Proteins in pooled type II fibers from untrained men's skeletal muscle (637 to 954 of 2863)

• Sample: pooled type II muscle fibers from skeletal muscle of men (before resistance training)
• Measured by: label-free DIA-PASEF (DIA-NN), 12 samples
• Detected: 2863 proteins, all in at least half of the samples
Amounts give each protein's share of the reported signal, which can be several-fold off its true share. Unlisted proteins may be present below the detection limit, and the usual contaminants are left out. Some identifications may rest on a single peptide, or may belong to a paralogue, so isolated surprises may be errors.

PERM1 (PGC-1 and ERR-induced regulator in muscle protein 1): 0.016%; TMEM11 (Transmembrane protein 11, mitochondrial): 0.016%; ESYT2 (Extended synaptotagmin-2): 0.016%; BZW2 (eIF5-mimic protein 1): 0.016%; CAPN2 (Calpain-2 catalytic subunit): 0.016%; PPIB (Peptidyl-prolyl cis-trans isomerase B): 0.016%; CUTA (Protein CutA): 0.016%; CDH13 (Cadherin-13): 0.016%; NDUFC1 (NADH dehydrogenase [ubiquinone] 1 subunit C1, mitochondrial): 0.016%; HMGB1 (High mobility group protein B1): 0.016%; LAMA2 (Laminin subunit alpha-2): 0.016%; C3 (Complement C3): 0.016%; EIF1 (Eukaryotic translation initiation factor 1): 0.016%; RTCA (RNA 3'-terminal phosphate cyclase): 0.016%; IDH3G (Isocitrate dehydrogenase [NAD] subunit gamma, mitochondrial): 0.016%; PBXIP1 (Pre-B-cell leukemia transcription factor-interacting protein 1): 0.016%; JUP (Junction plakoglobin): 0.016%; NAPA (Alpha-soluble NSF attachment protein): 0.016%; NLRX1 (NLR family member X1): 0.015%; CANX (Calnexin): 0.015%.
PTBP1 (Polypyrimidine tract-binding protein 1): 0.015%; NID2 (Nidogen-2): 0.015%; SYNCRIP (Heterogeneous nuclear ribonucleoprotein Q): 0.015%; NAMPT (Nicotinamide phosphoribosyltransferase): 0.015%; INTU (Protein inturned): 0.015%; FYCO1 (FYVE and coiled-coil domain-containing protein 1): 0.015%; COQ6 (Ubiquinone biosynthesis monooxygenase COQ6, mitochondrial): 0.015%; LONP1 (Lon protease homolog, mitochondrial): 0.015%; LMAN1 (Protein ERGIC-53): 0.015%; H2AC20 (Histone H2A type 2-C): 0.015%; CORO6 (Coronin-6): 0.015%; ADH5 (Alcohol dehydrogenase class-3): 0.015%; COQ5 (2-methoxy-6-polyprenyl-1,4-benzoquinol methylase, mitochondrial): 0.015%; TPSB2 (Tryptase beta-2): 0.015%; UBXN1 (UBX domain-containing protein 1): 0.015%; DNPEP (Aspartyl aminopeptidase): 0.015%; PSMD8 (26S proteasome non-ATPase regulatory subunit 8): 0.015%; IDI2 (Isopentenyl-diphosphate delta-isomerase 2): 0.015%; SYNPO2L (Synaptopodin 2-like protein): 0.015%; PPA2 (Inorganic pyrophosphatase 2, mitochondrial): 0.015%.
OCIAD1 (OCIA domain-containing protein 1): 0.015%; SGCG (Gamma-sarcoglycan): 0.015%; FECH (Ferrochelatase, mitochondrial): 0.015%; CLTC (Clathrin heavy chain 1): 0.015%; EIF6 (Eukaryotic translation initiation factor 6): 0.015%; NDUFAF2 (NADH dehydrogenase [ubiquinone] 1 alpha subcomplex assembly factor 2): 0.014%; PSMA3 (Proteasome subunit alpha type-3): 0.014%; DCUN1D1 (DCN1-like protein 1): 0.014%; NACA (Nascent polypeptide-associated complex subunit alpha, muscle-specific form): 0.014%; AZGP1 (Zinc-alpha-2-glycoprotein): 0.014%; LYZ (Lysozyme C): 0.014%; RPS6KA5 (Ribosomal protein S6 kinase alpha-5): 0.014%; NPM1 (Nucleophosmin): 0.014%; NDUFB7 (NADH dehydrogenase [ubiquinone] 1 beta subcomplex subunit 7): 0.014%; RHOA (Transforming protein RhoA): 0.014%; MCM2 (DNA replication licensing factor MCM2): 0.014%; ECPAS (Proteasome adapter and scaffold protein ECM29): 0.014%; LAMTOR5 (Ragulator complex protein LAMTOR5): 0.014%; PSMC3 (26S proteasome regulatory subunit 6A): 0.014%; PPFIA4 (Liprin-alpha-4): 0.014%.
COL4A2 (Collagen alpha-2(IV) chain): 0.014%; QARS1 (Glutamine--tRNA ligase): 0.014%; ADIPOQ (Adiponectin): 0.014%; JPH2 (Junctophilin-2): 0.014%; RACK1 (Small ribosomal subunit protein RACK1): 0.014%; COPS5 (COP9 signalosome complex subunit 5): 0.014%; LACTB (Serine beta-lactamase-like protein LACTB, mitochondrial): 0.014%; RBKS (Ribokinase): 0.014%; YWHAB (14-3-3 protein beta/alpha): 0.014%; ISOC2 (Isochorismatase domain-containing protein 2): 0.014%; MYH9 (Myosin-9): 0.014%; TMEM126A (Transmembrane protein 126A): 0.013%; PSMD13 (26S proteasome non-ATPase regulatory subunit 13): 0.013%; DCTN2 (Dynactin subunit 2): 0.013%; STAC3 (SH3 and cysteine-rich domain-containing protein 3): 0.013%; COPS4 (COP9 signalosome complex subunit 4): 0.013%; SORBS1 (Sorbin and SH3 domain-containing protein 1): 0.013%; GPX4 (Phospholipid hydroperoxide glutathione peroxidase GPX4): 0.013%; TIMM8A (Mitochondrial import inner membrane translocase subunit Tim8 A): 0.013%; YBX3 (Y-box-binding protein 3): 0.013%.
PHAX (Phosphorylated adapter RNA export protein): 0.013%; COPS2 (COP9 signalosome complex subunit 2): 0.013%; CZIB (CXXC motif containing zinc binding protein): 0.013%; APOH (Beta-2-glycoprotein 1): 0.013%; USP14 (Ubiquitin carboxyl-terminal hydrolase 14): 0.013%; PTGES2 (Prostaglandin E synthase 2): 0.013%; CCT3 (T-complex protein 1 subunit gamma): 0.013%; ME1 (NADP-dependent malic enzyme): 0.013%; SAR1A (Small COPII coat GTPase SAR1A): 0.013%; NAP1L1 (Nucleosome assembly protein 1-like 1): 0.013%; COPS3 (COP9 signalosome complex subunit 3): 0.013%; ECHDC3 (Enoyl-CoA hydratase domain-containing protein 3, mitochondrial): 0.013%; SUN2 (SUN domain-containing protein 2): 0.013%; MCTS1 (Malignant T-cell-amplified sequence 1): 0.013%; PSMB6 (Proteasome subunit beta type-6): 0.013%; CCT2 (T-complex protein 1 subunit beta): 0.013%; ATP2A2 (Sarcoplasmic/endoplasmic reticulum calcium ATPase 2): 0.013%; LYRM7 (Complex III assembly factor LYRM7): 0.013%; MAP2K6 (Dual specificity mitogen-activated protein kinase kinase 6): 0.013%; TOLLIP (Toll-interacting protein): 0.013%.
STRAP (Serine-threonine kinase receptor-associated protein): 0.013%; PSME2 (Proteasome activator complex subunit 2): 0.013%; DNAJB4 (DnaJ homolog subfamily B member 4): 0.013%; PSMB2 (Proteasome subunit beta type-2): 0.013%; DIABLO (Diablo IAP-binding mitochondrial protein): 0.013%; CUL3 (Cullin-3): 0.013%; LIMS1 (LIM and senescent cell antigen-like-containing domain protein 1): 0.013%; SUCLG2 (Succinate--CoA ligase [GDP-forming] subunit beta, mitochondrial): 0.013%; GNAI2 (Guanine nucleotide-binding protein G(i) subunit alpha-2): 0.012%; FIS1 (Mitochondrial fission 1 protein): 0.012%; AKR7A2 (Aflatoxin B1 aldehyde reductase member 2): 0.012%; DPYSL2 (Dihydropyrimidinase-related protein 2): 0.012%; MGST3 (Glutathione S-transferase 3, mitochondrial): 0.012%; TPP2 (Tripeptidyl-peptidase 2): 0.012%; HNRNPM (Heterogeneous nuclear ribonucleoprotein M): 0.012%; LAMB2 (Laminin subunit beta-2): 0.012%; PSMB5 (Proteasome subunit beta type-5): 0.012%; KCNC1 (Voltage-gated potassium channel KCNC1): 0.012%; RPS21 (Small ribosomal subunit protein eS21): 0.012%; MYH15 (Myosin-15): 0.012%.
GARS1 (Glycine--tRNA ligase): 0.012%; SERPINC1 (Antithrombin-III): 0.012%; AHSG (Alpha-2-HS-glycoprotein): 0.012%; TIMM44 (Mitochondrial import inner membrane translocase subunit TIM44): 0.012%; RPL9 (Large ribosomal subunit protein uL6): 0.012%; PSMC4 (26S proteasome regulatory subunit 6B): 0.012%; IBA57 (Iron-sulfur cluster assembly factor IBA57, mitochondrial): 0.012%; IDH3B (Isocitrate dehydrogenase [NAD] subunit beta, mitochondrial): 0.012%; HOMER1 (Homer protein homolog 1): 0.012%; SLMAP (Sarcolemmal membrane-associated protein): 0.012%; UTRN (Utrophin): 0.012%; PDIA3 (Protein disulfide-isomerase A3): 0.012%; MAPK14 (Mitogen-activated protein kinase 14): 0.012%; GC (Vitamin D-binding protein): 0.012%; MACROH2A1 (Core histone macro-H2A.1): 0.012%; DDX3Y (ATP-dependent RNA helicase DDX3Y): 0.012%; ARL8B (ADP-ribosylation factor-like protein 8B): 0.012%; IGKV3-7 (Probable non-functional immunoglobulin kappa variable 3-7): 0.012%; MICAL3 ([F-actin]-monooxygenase MICAL3): 0.012%; TTR (Transthyretin): 0.012%.
UCHL1 (Ubiquitin carboxyl-terminal hydrolase isozyme L1): 0.012%; PLCD4 (1-phosphatidylinositol 4,5-bisphosphate phosphodiesterase delta-4): 0.012%; ACTC1 (Actin, alpha cardiac muscle 1): 0.012%; LANCL1 (Glutathione S-transferase LANCL1): 0.012%; CAVIN1 (Caveolae-associated protein 1): 0.012%; EEF1D (Elongation factor 1-delta): 0.012%; EIF3K (Eukaryotic translation initiation factor 3 subunit K): 0.012%; PCYT2 (Ethanolamine-phosphate cytidylyltransferase): 0.012%; ANXA3 (Annexin A3): 0.012%; ABCF1 (ATP-binding cassette sub-family F member 1): 0.012%; RPS6KA3 (Ribosomal protein S6 kinase alpha-3): 0.012%; NEXN (Nexilin): 0.012%; LYPLA1 (Acyl-protein thioesterase 1): 0.012%; H2AC4 (Histone H2A type 1-B/E): 0.012%; FSCN1 (Fascin): 0.012%; PROB1 (Proline-rich basic protein 1): 0.012%; KNG1 (Kininogen-1): 0.012%; TRIP10 (Cdc42-interacting protein 4): 0.011%; ILVBL (2-hydroxyacyl-CoA lyase 2): 0.011%; PDCD6IP (Programmed cell death 6-interacting protein): 0.011%.
RPL27A (Large ribosomal subunit protein uL15): 0.011%; C11orf54 (Ester hydrolase C11orf54): 0.011%; RPL24 (Large ribosomal subunit protein eL24): 0.011%; DYNC1H1 (Cytoplasmic dynein 1 heavy chain 1): 0.011%; UBTF (Nucleolar transcription factor 1): 0.011%; TAPT1 (Transmembrane anterior posterior transformation protein 1 homolog): 0.011%; PRR33 (Proline-rich protein 33): 0.011%; MYL12B (Myosin regulatory light chain 12B): 0.011%; PRPS1 (Ribose-phosphate pyrophosphokinase 1): 0.011%; MPC2 (Mitochondrial pyruvate carrier 2): 0.011%; KPNA1 (Importin subunit alpha-5): 0.011%; MICOS10 (MICOS complex subunit MIC10): 0.011%; ABLIM2 (Actin-binding LIM protein 2): 0.011%; RALA (Ras-related protein Ral-A): 0.011%; DDOST (Dolichyl-diphosphooligosaccharide--protein glycosyltransferase 48 kDa subunit): 0.011%; PPP5C (Serine/threonine-protein phosphatase 5): 0.011%; CCT7 (T-complex protein 1 subunit eta): 0.011%; AHNAK (Neuroblast differentiation-associated protein AHNAK): 0.011%; SNTB1 (Beta-1-syntrophin): 0.011%; CSNK2B (Casein kinase II subunit beta): 0.011%.
MAPT (Microtubule-associated protein tau): 0.011%; SSBP1 (Single-stranded DNA-binding protein, mitochondrial): 0.011%; GET3 (ATPase GET3): 0.011%; PDAP1 (28 kDa heat- and acid-stable phosphoprotein): 0.011%; SIRT5 (NAD-dependent protein deacylase sirtuin-5, mitochondrial): 0.011%; FERMT2 (Fermitin family homolog 2): 0.011%; XRCC6 (X-ray repair cross-complementing protein 6): 0.011%; RPN1 (Dolichyl-diphosphooligosaccharide--protein glycosyltransferase subunit 1): 0.011%; HNRNPA3 (Heterogeneous nuclear ribonucleoprotein A3): 0.011%; CAST (Calpastatin): 0.011%; UBE2B (Ubiquitin-conjugating enzyme E2 B): 0.011%; UBE2N (Ubiquitin-conjugating enzyme E2 N): 0.011%; RAC1 (Ras-related C3 botulinum toxin substrate 1): 0.011%; CDC42 (Cell division control protein 42 homolog): 0.011%; LCMT1 (Leucine carboxyl methyltransferase 1): 0.011%; FKBP1A (Peptidyl-prolyl cis-trans isomerase FKBP1A): 0.011%; GGCT (Gamma-glutamylcyclotransferase): 0.011%; COL4A1 (Collagen alpha-1(IV) chain): 0.011%; PSMD2 (26S proteasome non-ATPase regulatory subunit 2): 0.011%; COMT (Catechol O-methyltransferase): 0.011%.
HHATL (Protein-cysteine N-palmitoyltransferase HHAT-like protein): 0.011%; BPGM (Bisphosphoglycerate mutase): 0.011%; TMX4 (Thioredoxin-related transmembrane protein 4): 0.011%; HDGF (Hepatoma-derived growth factor): 0.011%; GSTM1 (Glutathione S-transferase Mu 1): 0.011%; L2HGDH (L-2-hydroxyglutarate dehydrogenase, mitochondrial): 0.011%; C8A (Complement component C8 alpha chain): 0.011%; ATP5F1D (ATP synthase F(1) complex subunit delta, mitochondrial): 0.011%; NSFL1C (NSFL1 cofactor p47): 0.011%; S100A10 (Protein S100-A10): 0.011%; SLC25A6 (ADP/ATP translocase 3): 0.011%; HSD17B12 (Very-long-chain 3-oxoacyl-CoA reductase): 0.011%; RBX1 (E3 ubiquitin-protein ligase RBX1): 0.011%; TMEM43 (Transmembrane protein 43): 0.011%; PSMB4 (Proteasome subunit beta type-4): 0.011%; APOA4 (Apolipoprotein A-IV): 0.011%; PCCB (Propionyl-CoA carboxylase beta chain, mitochondrial): 0.01%; SRP54 (Signal recognition particle subunit SRP54): 0.01%; PSMD10 (26S proteasome non-ATPase regulatory subunit 10): 0.01%; GLRX3 (Glutaredoxin-3): 0.01%.
VWF (von Willebrand factor): 0.01%; ALDOC (Fructose-bisphosphate aldolase C): 0.01%; A2M (Alpha-2-macroglobulin): 0.01%; TRAP1 (Heat shock protein 75 kDa, mitochondrial): 0.01%; RAPH1 (Ras-associated and pleckstrin homology domains-containing protein 1): 0.01%; BDH1 (D-beta-hydroxybutyrate dehydrogenase, mitochondrial): 0.01%; LMOD3 (Leiomodin-3): 0.01%; XPNPEP1 (Xaa-Pro aminopeptidase 1): 0.01%; LYPLAL1 (Lysophospholipase-like protein 1): 0.01%; FHOD1 (FH1/FH2 domain-containing protein 1): 0.01%; APOA2 (Apolipoprotein A-II): 0.01%; PEPD (Xaa-Pro dipeptidase): 0.01%; IDI1 (Isopentenyl-diphosphate Delta-isomerase 1): 0.01%; UBAP2 (Ubiquitin-associated protein 2): 0.01%; RPS3 (Small ribosomal subunit protein uS3): 0.01%; PMPCB (Mitochondrial-processing peptidase subunit beta): 0.01%; RPSA (Small ribosomal subunit protein uS2): 0.01%; SLIRP (SRA stem-loop-interacting RNA-binding protein, mitochondrial): 0.01%; HNRNPAB (Heterogeneous nuclear ribonucleoprotein A/B): 0.01%; LMLN (Leishmanolysin-like peptidase): 0.01%.
FTL (Ferritin light chain): 0.0099%; TOMM70 (Mitochondrial import receptor subunit TOM70): 0.0099%; POTEE (POTE ankyrin domain family member E): 0.0099%; COQ7 (NADPH-dependent 3-demethoxyubiquinone 3-hydroxylase, mitochondrial): 0.0099%; RTCB (RNA-splicing ligase RtcB homolog): 0.0099%; PLIN4 (Perilipin-4): 0.0099%; PSMD11 (26S proteasome non-ATPase regulatory subunit 11): 0.0099%; PRKCSH (Glucosidase 2 subunit beta): 0.0099%; DNPH1 (5-hydroxymethyl-dUMP N-hydrolase): 0.0098%; PGM5 (Phosphoglucomutase-like protein 5): 0.0098%; KIF5B (Kinesin-1 heavy chain): 0.0098%; PCCA (Propionyl-CoA carboxylase alpha chain, mitochondrial): 0.0098%; LAMC1 (Laminin subunit gamma-1): 0.0098%; SGCA (Alpha-sarcoglycan): 0.0097%; MAPK1 (Mitogen-activated protein kinase 1): 0.0097%; PPP2R2A (Serine/threonine-protein phosphatase 2A 55 kDa regulatory subunit B alpha isoform): 0.0097%; IGKV3-20 (Immunoglobulin kappa variable 3-20): 0.0097%; PSMA4 (Proteasome subunit alpha type-4): 0.0097%; S100A8 (Protein S100-A8): 0.0097%; OPA1 (Dynamin-like GTPase OPA1, mitochondrial): 0.0097%.
MTX2 (Metaxin-2): 0.0096%; NDUFA11 (NADH dehydrogenase [ubiquinone] 1 alpha subcomplex subunit 11): 0.0096%; NCL (Nucleolin): 0.0096%; CTSB (Cathepsin B): 0.0096%; HNRNPH1 (Heterogeneous nuclear ribonucleoprotein H): 0.0096%; MAT2B (Methionine adenosyltransferase 2 subunit beta): 0.0096%; NSF (Vesicle-fusing ATPase): 0.0096%; AIMP1 (Aminoacyl tRNA synthase complex-interacting multifunctional protein 1): 0.0096%; CLIC5 (Chloride intracellular channel protein 5): 0.0096%; PEBP4 (Phosphatidylethanolamine-binding protein 4): 0.0095%; GPD2 (Glycerol-3-phosphate dehydrogenase, mitochondrial): 0.0095%; TMOD1 (Tropomodulin-1): 0.0095%; CSNK2A1 (Casein kinase II subunit alpha): 0.0095%; HDHD2 (Haloacid dehalogenase-like hydrolase domain-containing protein 2): 0.0095%; TAF15 (TATA-binding protein-associated factor 2N): 0.0095%; CMYA5 (Cardiomyopathy-associated protein 5): 0.0094%; POTEF (POTE ankyrin domain family member F): 0.0094%; PSMA7 (Proteasome subunit alpha type-7): 0.0094%; RPS3A (Small ribosomal subunit protein eS1): 0.0094%; RIDA (2-iminobutanoate/2-iminopropanoate deaminase): 0.0094%.
LAMB1 (Laminin subunit beta-1): 0.0094%; SKP1 (S-phase kinase-associated protein 1): 0.0094%; FDPS (Farnesyl pyrophosphate synthase): 0.0093%; MDP1 (Magnesium-dependent phosphatase 1): 0.0093%; PNPO (Pyridoxine-5'-phosphate oxidase): 0.0093%; MPST (3-mercaptopyruvate sulfurtransferase): 0.0093%; NIF3L1 (NIF3-like protein 1): 0.0093%; ENDOG (Endonuclease G, mitochondrial): 0.0093%; PDIA6 (Protein disulfide-isomerase A6): 0.0093%; NAXE (NAD(P)H-hydrate epimerase): 0.0093%; TRIM54 (Tripartite motif-containing protein 54): 0.0092%; TOM1 (Target of Myb1 membrane trafficking protein): 0.0092%; CUL4A (Cullin-4A): 0.0092%; ACADSB (Short/branched chain specific acyl-CoA dehydrogenase, mitochondrial): 0.0092%; TMEM205 (Transmembrane protein 205): 0.0092%; GIGYF2 (GRB10-interacting GYF protein 2): 0.0092%; GRPEL1 (GrpE protein homolog 1, mitochondrial): 0.0092%; EIF4A1 (Eukaryotic initiation factor 4A-I): 0.0091%; BLVRA (Biliverdin reductase A): 0.0091%; CAPNS1 (Calpain small subunit 1): 0.0091%.
CYB5A (Cytochrome b5): 0.0091%; REEP5 (Receptor expression-enhancing protein 5): 0.0091%; MAP2K1 (Dual specificity mitogen-activated protein kinase kinase 1): 0.0091%; CPA3 (Mast cell carboxypeptidase A): 0.0091%; PRDX4 (Peroxiredoxin-4): 0.0091%; SNTB2 (Beta-2-syntrophin): 0.0091%; USP5 (Ubiquitin carboxyl-terminal hydrolase 5): 0.0091%; ACACB (Acetyl-CoA carboxylase 2): 0.0091%; NDUFAF3 (NADH dehydrogenase [ubiquinone] 1 alpha subcomplex assembly factor 3): 0.0091%; TIMM50 (Mitochondrial import inner membrane translocase subunit TIM50): 0.0091%; PNP (Purine nucleoside phosphorylase): 0.009%; HLA-B (HLA class I histocompatibility antigen, B alpha chain): 0.009%; PTGR2 (Prostaglandin reductase 2): 0.009%; TACO1 (Translational activator of cytochrome c oxidase 1): 0.009%; PSMD7 (26S proteasome non-ATPase regulatory subunit 7): 0.0089%; RBP4 (Retinol-binding protein 4): 0.0089%; DDX3X (ATP-dependent RNA helicase DDX3X): 0.0089%; FSD2 (Fibronectin type III and SPRY domain-containing protein 2): 0.0089%.